Saccharomyces cerevisiae Golgi SNAP receptor complex member 1 (GOS1)

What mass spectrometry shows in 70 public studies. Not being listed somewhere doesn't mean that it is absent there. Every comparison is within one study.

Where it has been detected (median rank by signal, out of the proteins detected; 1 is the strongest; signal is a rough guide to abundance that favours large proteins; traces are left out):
cultured cells [#1500 of 3400 (62 studies, middle half 1100 to 1600)]
colonies [#1400 of 2500 (1 study)]
meiotic cells [#1800 of 2600 (1 study)]

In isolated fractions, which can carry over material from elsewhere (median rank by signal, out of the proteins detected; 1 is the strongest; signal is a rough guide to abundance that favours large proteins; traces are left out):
cultured cells, ER membranes, Rtn1 immunoisolation [#390 of 2300 (1 study)]
cultured cells, 24,000 g pellet [#530 of 3400 (1 study)]
cultured cells, ER membranes, Elo3 immunoisolation [#430 of 2100 (1 study)]
cultured cells, vacuolar membrane [#510 of 2600 (1 study)]
cultured cells, carbonate-washed membranes [#560 of 2900 (1 study)]
cultured cells, 12,000 g pellet [#640 of 3600 (1 study)]
cultured cells, insoluble fraction [#610 of 2800 (1 study)]
cultured cells, 78,000 g pellet [#820 of 2800 (1 study)]

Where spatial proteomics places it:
Golgi apparatus [yeast cells]
golgi apparatus [yeast cells]

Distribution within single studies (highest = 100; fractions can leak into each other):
fractions of cultured cells: carbonate-washed membranes 100, ER membranes, Rtn1 immunoisolation 81, crude membranes 44, whole 17
fractions of cultured cells: 30 kDa filter retentate 100, 100 kDa filter retentate 97, 50 kDa filter retentate 44
fractions of cultured cells: 24,000 g pellet 100, 12,000 g pellet 89, 6,000 g pellet 46, 78,000 g pellet 45, down to cytosol 2

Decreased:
Saccharomyces cerevisiae chemostat cultures at dilution rate 0.2 per hour | nitrogen limitation (C/N 50) vs carbon limitation | 1.5-fold (n=2)
Saccharomyces cerevisiae cells | 42 °C for 60 min vs 25 °C, Hsf1-depleted Msn2/4-deleted cells | 2.1-fold (n=3)
clarified lysate of Saccharomyces cerevisiae BY4742 cells from log-phase culture | desiccated and rehydrated soluble fraction vs total lysate | 1.9-fold (n=3)

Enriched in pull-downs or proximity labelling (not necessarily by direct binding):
anti-ALFA pull-downs from Saccharomyces cerevisiae cells | ALFA-tagged Lcb1 pull-down vs untagged control pull-down | 2.4-fold (n=3)
anti-ALFA pull-downs from Saccharomyces cerevisiae cells | ALFA-tagged Lcb1 lacking transmembrane helix 1 pull-down vs untagged control pull-down | 2.6-fold (n=3)

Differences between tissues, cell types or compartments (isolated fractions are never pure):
Saccharomyces cerevisiae cells expressing Elo3 bait grown in SCD complete medium | Elo3-isolated ER membranes vs whole cell lysate | 13-fold higher (n=3)
Saccharomyces cerevisiae cells expressing Rtn1 bait grown in SCD complete medium | Rtn1-isolated ER membranes vs whole cell lysate | 13-fold higher (n=3)